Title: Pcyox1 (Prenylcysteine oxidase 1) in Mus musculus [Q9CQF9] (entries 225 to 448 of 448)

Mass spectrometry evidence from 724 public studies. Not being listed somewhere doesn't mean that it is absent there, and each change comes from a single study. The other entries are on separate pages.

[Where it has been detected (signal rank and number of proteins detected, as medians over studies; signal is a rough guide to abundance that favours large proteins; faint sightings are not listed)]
- intestine | rank 2500 of 7600 (3 studies, 1400 to 3300)
- kidney medullary cells | rank 1800 of 4200 (1 study)
- ventral tegmental area | rank 1600 of 3200 (1 study)
- glomerulus | rank 1900 of 4200 (3 studies, 1100 to 2500)
- small intestine | rank 2200 of 6000 (2 studies, 1600 to 2900)
- submandibular gland | rank 1800 of 3900 (1 study)
- AML12 cells | rank 1900 of 4100 (3 studies, 1100 to 2100)
- Neuro-2a cells | rank 2500 of 7200 (2 studies, 2300 to 2700)
- forearm bone | rank 2400 of 6400 (1 study)
- RAW264.7 cells | rank 2100 of 5100 (4 studies, 1000 to 3000)
- CT26 cells | rank 1400 of 2100 (1 study)
- circle of Willis | rank 1900 of 4000 (1 study)
- TtT/GF cells | rank 1300 of 2000 (1 study)
- triceps brachii muscle | rank 1400 of 2000 (1 study)
- left ventricle | rank 2100 of 4800 (5 studies, 1100 to 2500)
- mammary xenograft tumor (Homo sapiens with Mus musculus) | rank 2800 of 8100 (1 study)
- cortical GFP-negative cells | rank 2000 of 3900 (2 studies, 1800 to 2100)
- spleen B cells | rank 2400 of 5900 (2 studies)
- motor cortex | rank 1400 of 2100 (1 study)
- intestinal crypts | rank 1900 of 3800 (2 studies, 1600 to 2300)
- colon | rank 2100 of 4400 (8 studies, middle half 1400 to 2600)
- tail tendon | rank 1500 of 2300 (1 study)
- embryonic stem cells | rank 2300 of 5500 (16 studies, middle half 2100 to 3000)
- cecal submucosal edema | rank 1400 of 2100 (1 study)
- Hoxb8-FL cells | rank 1600 of 2600 (1 study)
- head | rank 2400 of 5800 (1 study)
- MEF cells | rank 2300 of 5100 (1 study)
- spinal cord neural stem cells | rank 2400 of 5400 (1 study)
- saliva | rank 1700 of 2700 (1 study)
- activated B cells | rank 2900 of 7800 (2 studies, 2400 to 3400)
- B cells | rank 2500 of 6000 (3 studies, 2000 to 2700)
- right ventricle | rank 2300 of 4900 (3 studies, 1100 to 2500)
- MutuDC cells | rank 2700 of 6400 (1 study)
- embryo | rank 2500 of 5400 (2 studies, 2300 to 2700)
- sublingual gland | rank 2100 of 3900 (1 study)
- immortalized bone marrow-derived macrophages | rank 2400 of 5100 (3 studies, 410 to 2900)
- Purkinje cells | rank 1800 of 2600 (1 study)
- femur | rank 2700 of 6200 (1 study)
- pelvis | rank 2700 of 6100 (1 study)
- morula | rank 2300 of 4300 (2 studies, 2000 to 2700)
- muscle-tendon junction | rank 2100 of 3400 (1 study)
- kidney tubules | rank 2800 of 6100 (2 studies, 1800 to 3700)
- preMegE bone marrow progenitors | rank 2300 of 4200 (1 study)
- CD8+ T cells | rank 3000 of 6900 (8 studies, middle half 1700 to 3600)
- neuroblastoma tumor | rank 3300 of 8200 (2 studies, 3000 to 3600)
- B16-F10 cells | rank 3200 of 7400 (1 study)
- fetal liver HSPCs | rank 2300 of 3800 (1 study)
- T-cell blasts | rank 2400 of 4100 (1 study)
- LLC cells | rank 2800 of 5500 (1 study)
- Paneth cells | rank 2600 of 4600 (1 study)
- T cells | rank 3200 of 6800 (2 studies, 2400 to 3900)
- peritoneal mast cells | rank 2600 of 4700 (1 study)
- naive CD8+ T cells | rank 2600 of 4300 (1 study)
- Paneth cells (Mus musculus with Salmonella enterica) | rank 2800 of 4600 (1 study)
- gastruloids | rank 2900 of 5000 (1 study)
- hippocampal graft (Homo sapiens with Mus musculus) | rank 3600 of 7600 (1 study)
- preCFU-E bone marrow progenitors | rank 2800 of 4400 (1 study)
- Hoxb8 progenitor cells | rank 2900 of 4800 (1 study)
- Pfa1 cells | rank 2700 of 4100 (1 study)
- lung adenocarcinoma cells | rank 3200 of 5500 (1 study)
- immortalized macrophages | rank 3000 of 4900 (1 study)
- CLU177 cells | rank 2800 of 4100 (1 study)
- marginal zone B cells | rank 3100 of 4900 (1 study)
- splenic marginal zone B cells | rank 3100 of 4900 (1 study)
- bone marrow pro/pre-B cells | rank 2900 of 4200 (1 study)
- blastocyst | rank 3300 of 5100 (2 studies, 2800 to 3900)
- lymph node T cells | rank 3900 of 7000 (1 study)
- pluripotent stem cells | rank 4000 of 7000 (1 study)
- CD4+ T cells | rank 4000 of 7200 (4 studies, 2600 to 4800)
- Ba/F3 cells | rank 3500 of 5300 (2 studies, 3000 to 4000)
- round spermatids | rank 4100 of 7000 (1 study)
- BMA3.1A7 cells | rank 3700 of 5500 (1 study)
- E0771 cells | rank 4000 of 6000 (1 study)
- BV-2 cells | rank 4200 of 6200 (3 studies, 2700 to 4300)
- Th2 cells | rank 4700 of 7200 (1 study)

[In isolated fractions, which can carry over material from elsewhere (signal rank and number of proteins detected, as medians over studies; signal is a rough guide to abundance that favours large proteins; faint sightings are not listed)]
- blood serum, LDL | rank 17 of 400 (1 study)
- blood serum, chylomicrons | rank 16 of 320 (1 study)
- blood serum, VLDL | rank 63 of 960 (1 study)
- adipocytes, extracellular vesicles | rank 110 of 1800 (1 study)
- blood serum, HDL | rank 68 of 610 (1 study)
- lung, integral membranes | rank 160 of 2200 (1 study)
- lung, extracellular vesicles | rank 190 of 2600 (1 study)
- dental epithelium, cytoplasm | rank 110 of 790 (1 study)
- urinary bladder, integral membranes | rank 180 of 1800 (1 study)
- dental epithelium, nucleus | rank 190 of 2000 (1 study)
- brown adipocytes, mitochondria | rank 300 of 3200 (1 study)
- kidney, extracted fraction | rank 260 of 2300 (1 study)
- small intestinal epithelial cells, membranes | rank 440 of 6400 (1 study)
- bone marrow, membranes | rank 520 of 8500 (1 study)
- mesothelial cells, membranes | rank 440 of 6000 (1 study)
- placenta, extracellular vesicles | rank 210 of 1200 (1 study)
- brain, extracellular vesicles | rank 260 of 1700 (4 studies, 170 to 390)
- brain, membranes | rank 410 of 3900 (3 studies, 180 to 420)
- embryonic fibroblasts, membranes | rank 420 of 3700 (1 study)
- brain, synaptic vesicles | rank 410 of 3100 (1 study)
- primary hepatocytes, insoluble fraction | rank 370 of 2200 (1 study)
- pancreas, soluble fraction | rank 510 of 4000 (1 study)
- kidney, integral membranes | rank 340 of 1700 (1 study)
- forebrain, integral membranes | rank 370 of 1900 (1 study)
- heart, membranes | rank 590 of 4900 (1 study)
- intestine, integral membranes | rank 390 of 1900 (1 study)
- brain, nucleus | rank 500 of 3100 (1 study)
- skeletal muscle, integral membranes | rank 310 of 1100 (1 study)
- liver, mitochondria | rank 480 of 2500 (2 studies, 460 to 510)
- spleen, integral membranes | rank 490 of 2200 (1 study)
- hepatic stellate cells, membranes | rank 640 of 3900 (1 study)
- brown adipose tissue, mitochondria | rank 700 of 4300 (1 study)
- inferior colliculus, synaptosome-enriched P2 fraction | rank 780 of 4700 (1 study)
- cortical neuron soma, soma | rank 900 of 5800 (1 study)
- brain microvessels, microvascular fragments | rank 1200 of 9100 (1 study)
- liver, cytoplasm | rank 1000 of 6600 (1 study)
- gonadal white adipocytes, culture medium | rank 1100 of 6900 (1 study)
- striatum, synaptic membranes | rank 790 of 3000 (1 study)
- primary myoblasts, cytoplasm | rank 920 of 3800 (1 study)
- gastrocnemius muscle, soluble fraction | rank 1000 of 4300 (1 study)
- GT1-7 cells, light organelle pellet | rank 960 of 3500 (1 study)
- J774 macrophages, light membranes | rank 910 of 3100 (1 study)
- cerebral cortex, synaptosomes | rank 1300 of 6400 (2 studies, 1300 to 1400)
- liver, membranes | rank 980 of 3500 (1 study)
- cortical neuron neurites, neurites | rank 1100 of 4500 (1 study)
- C2C12 cells, cytoplasm | rank 1500 of 6900 (1 study)
- hippocampus, synaptosomes | rank 1200 of 4800 (3 studies, 920 to 1300)
- cerebral cortex, synaptoneurosomes | rank 1700 of 8600 (1 study)
- brain, synaptoneurosomes | rank 1200 of 4300 (1 study)
- brain and spinal cord, myelin | rank 1300 of 4400 (1 study)
- cerebral cortex, cytosol | rank 2100 of 8200 (1 study)
- hippocampus, cytosol | rank 2200 of 7800 (1 study)

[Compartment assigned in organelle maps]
- nucleus (UniProt gives lysosome) | RAW264.7 cells
- endoplasmic reticulum (UniProt gives lysosome) | cortical neurons, primary neurons

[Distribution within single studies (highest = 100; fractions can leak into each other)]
- podocytes 100, mesangial cells 100, glomerular endothelial cells 48
- lung 100, kidney 11, spleen 3, thymus 2
- 4-cell embryo 100, MII oocytes 92, 8-cell embryo 89, late 1-cell embryo 78, down to blastocyst 39
- cultured microglia 100, microglia 59, BV-2 cells 18
- gonadal adipose tissue 100, subcutaneous white adipose tissue 75, stomach 69, lung 59, down to small intestine 25
- dorsal root ganglion 100, paw skin 75, dorsal spinal cord 51, sciatic nerve 47
- fractions of neural stem cells: nucleus 100, whole 92, cytosol 22
- fractions of 4T1 cells: motile vesicles 100, 2800 g pellet 84, blebbisomes 32, large extracellular vesicles 22, down to small extracellular vesicles 6

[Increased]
- adipocyte-derived extracellular vesicles from epididymal white adipose tissue of male C57BL/6J mice, isolated by ultracentrifugation | obese vs lean mice, ultracentrifugation-isolated AdEVs | 1.9-fold (n=4)
- adipocyte-derived extracellular vesicles from epididymal white adipose tissue of male C57BL/6J mice, isolated by size-exclusion chromatography | obese vs lean mice, SEC-isolated AdEVs | 1.7-fold (n=4)
- primary B cells from mouse lymph nodes | MYCi361 vs untreated, both activated | 1.7-fold (n=3)
- single pre-implantation mouse embryos | mTOR inhibitor (5 days) vs normal E4.5 | 3.2-fold (n=4)
- single pre-implantation mouse embryos | L-carnitine vs none, both under mTOR inhibitor for 2 days | 1.5-fold (n=5)
- single pre-implantation mouse embryos | FOXO inhibitor vs none, both under mTOR inhibitor for 2 days | 1.6-fold (n=5)
- VLDL isolated by ultracentrifugation from pooled blood plasma of fasted C57BL/6 mice | Apoa5 knockout vs wild type | 5.7-fold (n=4)
- cytoplasmic fraction of bone marrow cells from INR leukemic mice co-cultured with bone marrow endothelial cells | Compound 27 Elovl1 inhibitor (5 days) vs vehicle | 2-fold (n=3)
- cerebrospinal fluid of mice | A30P alpha-synuclein transgenic vs wild type, at 18 months of age | 1.8-fold (n=6)
- mouse embryonic fibroblasts and early iPSC colonies during reprogramming with Yamanaka factors | CYLD-deficient vs wild-type, day 3 of reprogramming | 2-fold (n=3)
- mouse embryonic fibroblasts and early iPSC colonies during reprogramming with Yamanaka factors | CYLD-deficient vs wild-type, day 4 of reprogramming | 1.8-fold (n=3)
- conditioned Opti-MEM medium (secretome) of doxycycline-induced Cas9 mouse embryonic fibroblasts | Dmxl1 and Dmxl2 double knockout vs control sgRNA | quantified only in Dmxl1/2 DKO (n=5)
- mouse E14Tg2a embryonic stem cells | PD0325901 only (CHIR99021 withdrawn) for 3 days vs 2iL | 1.5-fold (n=3)
- mouse embryonic stem cell-derived gastruloids | 48 h vs 0 h | 1.6-fold (n=3)
- mouse embryonic stem cell-derived gastruloids | 120 h vs 0 h | 1.5-fold (n=3)
- neutrophils differentiated from mouse Hoxb8 cells for 4 days vs mouse Hoxb8 cell-derived progenitors, before differentiation | day 4 neutrophils vs day 0 progenitors, control cells | 5-fold (n=3)
- inguinal white adipose tissue of adult male C57BL/6J mice | high-fat diet-induced obesity vs chow-fed control | 1.6-fold (n=5)
- kidney of adult mice | unilateral ureteral obstruction vs sham operation | 2.6-fold (n=5)
- Lin-negative leukemia stem cells sorted from spleens of leukemic mice | Slc6a6 (TauT) knockout vs wild type | 1.7-fold (n=5)
- livers of 5-week-old HyD-LIR flox/flox mice | hepatocyte-specific HyD-LIR-Venus expression (Alb-Cre) vs HyD-LIR flox/flox control without Cre | 2-fold
- cytoplasmic fraction of livers from 3-month-old C57BL/6 mice | hepatocyte-specific Atg7 knockout vs control | 1.9-fold
- cytoplasmic fraction of livers from 3-month-old C57BL/6 mice | hepatocyte Atg7 knockout with p62 S351A vs control | 1.8-fold
- distant normal liver tissue of mice with hepatocellular carcinoma | HCC recurrence vs no recurrence | 2-fold (n=7)
- matrix vesicles isolated from extracellular matrix of MC3T3-E1 mouse osteoblast cultures | day 21 vs day 7 of osteogenic differentiation | 2-fold (n=3)
- neocortex lysate of CD-1 mice | E15.5 vs E14 | 1.8-fold (n=3)
- oocytes isolated from mouse ovaries | postnatal day 15 vs day 10 | 1.9-fold (n=6)
- islets of Langerhans from young adult mice | beta-cell Atg7 knockout vs littermate control | 1.4-fold (n=3)
- primary hepatocytes isolated from liver of adult male C57BL/6NTac mice and 2D-cultured vs liver of adult male C57BL/6NTac mice | 24 h 2D culture of primary hepatocytes vs whole liver | 3.1-fold (n=8)
- murine T cells | hypoxia vs normoxia, wild type | 1.7-fold (n=4)
- testis of 11-month-old male mice | human aromatase overexpression (AROM+) vs wild type | 1.9-fold (n=3)

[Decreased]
- primary B cells from mouse lymph nodes, activated in culture | LPS + IL-4 stimulation vs naive | 1.6-fold (n=3)
- primary B cells from mouse lymph nodes | activated vs naive | 4.9-fold (n=3)
- CD19+ B cells sorted from lymph nodes of adult C57BL/6 mice | LPS and IL-4 (24 h) vs naive | 2.2-fold (n=3)
- B cells purified from lymph nodes of adult C57BL/6 mice | anti-CD40 (40 h) vs naive | 1.9-fold (n=3)
- B cells purified from lymph nodes of adult C57BL/6 mice | anti-CD40 + IL-4 (40 h) vs naive | 5.1-fold (n=3)
- B cells purified from lymph nodes of adult C57BL/6 mice | anti-IgM (40 h) vs naive | 3.9-fold (n=3)
- B cells purified from lymph nodes of adult C57BL/6 mice | anti-IgM + anti-CD40 (40 h) vs naive | 4.6-fold (n=3); this study has 2 more such comparisons
- blastocysts from C57BL/6J female x PWK/PhJ male mice, cultured in vitro from 8-cell embryos vs full-grown oocytes of C57BL/6J female mice | blastocyst vs full-grown oocyte | 5.1-fold (n=2)
- blood plasma of haptoglobin-knockout mice | 12 days after Trypanosoma brucei brucei infection vs before infection, in haptoglobin-knockout mice | 1.7-fold (n=3)
- serum of mice | H. pylori gavage (4 weeks) vs water gavage | 1.6-fold (n=6)
- brain of mice | aged vs postnatal day 25 | 4.2-fold (n=3)
- interscapular brown adipose tissue of mice | high-fat diet vs normal chow diet | 1.4-fold (n=4)
- CD8+ T cells from wild-type mice | CD3/CD28 stimulation for 48 h vs not stimulated, Foxk1 knockout | 1.7-fold (n=4)
- EpCAM+ colonic epithelial cells sorted from distal colon of C57BL/6 mice | wild-type C. rodentium-attached cells (6 dpi) vs uninfected | 1.5-fold (n=3)
- EpCAM+ colonic epithelial cells sorted from distal colon of C57BL/6 mice | CRM12 C. rodentium-attached cells (6 dpi) vs uninfected | 1.3-fold (n=3)
- mouse E14Tg2a embryonic stem cells | serum/LIF steady state vs 2iL ground state | 2.6-fold (n=3)
- epididymal visceral white adipose tissue of mice | 8 weeks high-fat diet vs 8 weeks regular chow | 2.6-fold (n=5)
- epididymal visceral white adipose tissue of mice | 4 weeks high-fat diet then 4 weeks chow vs 8 weeks regular chow | 3.1-fold (n=5)
- immortalized adult-derived mouse microglial (IMG) cells | LPS (24 h) vs untreated, in wild type cells | 1.5-fold (n=3)
- immortalized adult-derived mouse microglial (IMG) cells | LPS (24 h) vs untreated, in Kdm5b knockout cells | 1.6-fold (n=3)
- immortalized mouse macrophages (wild type) | LPS (6 h) vs untreated | 1.9-fold (n=3)
- immortalized mouse macrophages (wild type) | LPS (24 h) vs untreated | 1.7-fold (n=3)
- immortalized mouse macrophages with CRISPR MARCKS knockout | LPS (6 h) vs untreated, in MARCKS knockout cells | 1.9-fold (n=3)
- immortalized mouse macrophages with CRISPR MARCKS knockout | LPS (24 h) vs untreated, in MARCKS knockout cells | 2.1-fold (n=3)
- liver of male C57BL/6 mice | CCl4 vs olive oil control | 1.3-fold (n=3)
- liver of mice | long-acting glucagon analogue vs vehicle, chow diet | 2-fold (n=4)
- liver of mice | long-acting glucagon analogue vs vehicle, wild type on high-fat diet | 1.7-fold (n=4)
- cultured primary mouse mast cells | IL-4 and IL-33 vs untreated | 1.7-fold (n=4)
- mouse prostate cancer MPC3 cells | RNF185 shRNA knockdown vs empty pLKO vector control | quantified only in pLKO control (n=3)
- mouse NIH-3T3 fibroblasts | valinomycin vs vehicle | quantified only in DMSO control (n=3)
- superior mesenteric artery of 14-week-old mice | smooth muscle-specific LRP1 knockout vs wild type | 2.1-fold (n=4)

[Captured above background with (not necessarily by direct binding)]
- streptavidin enrichments from pieces of mouse liver incubated with clickable probes | probe 3ha-labelled enrichment vs no-probe control | 2.3-fold (n=6)
- anti-HA lysosome immunoprecipitates from mouse Neuro-2a neuroblastoma cells | TMEM192-3xHA anti-HA LysoIP vs untagged background, cells without human APOE | 8.8-fold (n=3)
- sciatic nerve axoplasm of mice, pulled down with biotinylated RNA | B2 SINE 5' fragment RNA pull-down vs biotin-only pull-down | 4.1-fold (n=3)
- sciatic nerve axoplasm of mice, pulled down with biotinylated RNA | B2 SINE 3' fragment RNA pull-down vs biotin-only pull-down | 3.4-fold (n=3)

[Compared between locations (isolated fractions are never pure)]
- extracellular vesicles from mouse 4T1 breast cancer cells | MoVes vs small EVs | 17-fold higher (n=3)
- extracellular vesicles from mouse 4T1 breast cancer cells | MoVes vs large EVs | 3.8-fold higher (n=3)
- Mus musculus brain | pericentric heterochromatin vs whole nuclei, brain | 36-fold lower (n=3)
- Mus musculus | brain capillary fraction vs whole brain lysate | 1.9-fold higher (n=4)
- Mus musculus | isolated brain endothelial cells vs full brain tissue | 2.1-fold higher (n=4)
- Mus musculus | dorsal spinal cord vs dorsal root ganglia | 1.9-fold lower (n=6)
- FACS-sorted cells from mouse embryonic stem cell-derived gastruloids | RFP-positive vs reporter-negative cells | 1.7-fold higher (n=3)
- Mus musculus | villi vs crypts, both pair-fed | 1.6-fold lower (n=7)
- Mus musculus nuclear extract | kidney vs liver, ZT4 | 1.6-fold lower (n=3)
- heart tissue of mice | left atrium vs left ventricle | 1.5-fold higher (n=3)
- Mus musculus | liver vs brain | 1.5-fold higher (n=2)
- Mus musculus liver | pericentric heterochromatin vs whole nuclei, liver | 48-fold lower (n=3)
- Mus musculus | lung vs kidney | 6.7-fold higher (n=3)
- Mus musculus | mesangial cells vs endothelial cells | 2.1-fold higher (n=5)
- mouse neural stem cells | nucleus vs cytosol | 4-fold higher (n=4)
- Mus musculus | pDC vs cDC1 | 1.9-fold higher (n=4)
- Mus musculus | podocytes vs endothelial cells | 2-fold higher (n=5)
- Mus musculus | outer nuclear layer vs photoreceptor segments, in control mice | 4.2-fold higher (n=6)
- heart tissue of mice | right atrium vs right ventricle | 1.7-fold higher (n=3)
- soleus muscle of mice, dissected into parts | tendon vs central muscle | 2.4-fold higher (n=4)
- soleus muscle of mice, dissected into parts | tendon vs muscle-tendon junction | 1.9-fold higher (n=4)
- Mus musculus | thymus vs spleen | 2.3-fold lower (n=3)